ZMO0562, Aminotransferase class I and II in Zymomonas mobilis

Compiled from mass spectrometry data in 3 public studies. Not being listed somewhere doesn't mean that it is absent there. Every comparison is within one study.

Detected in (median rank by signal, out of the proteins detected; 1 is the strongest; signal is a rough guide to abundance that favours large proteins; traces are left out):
cultured cells	#1000 of 1600 (2 studies)

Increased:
minimal vs rich medium, anaerobic, growth phase [Zymomonas mobilis ZM4 cells grown in minimal medium with glucose vs Zymomonas mobilis ZM4 cells grown in rich medium with glucose]: quantified only in MMG anaerobic growth (n=3)
minimal vs rich medium, anaerobic, stationary phase [Zymomonas mobilis ZM4 cells grown in minimal medium with glucose vs Zymomonas mobilis ZM4 cells grown in rich medium with glucose]: quantified only in MMG anaerobic stationary (n=3)

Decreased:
6 h vs first sample during ammonium-limited shift to N2 fixation [anaerobic minimal-medium cultures of Zymomonas mobilis ZM4 grown on glucose]: 1.8× (n=3)
25% hydrolysate vs minimal medium [Zymomonas mobilis ZM4 cultures grown anaerobically]: 2× (n=3)
100% hydrolysate vs minimal medium [Zymomonas mobilis ZM4 cultures grown anaerobically]: 2.3× (n=3)
0.3 M ethanol vs untreated minimal medium [Zymomonas mobilis ZM4 cultures grown anaerobically]: 2.4× (n=3)
0.6 M ethanol vs untreated minimal medium [Zymomonas mobilis ZM4 cultures grown anaerobically]: 1.6× (n=3)
0.1 M isobutanol vs untreated minimal medium [Zymomonas mobilis ZM4 cultures grown anaerobically]: 1.7× (n=4)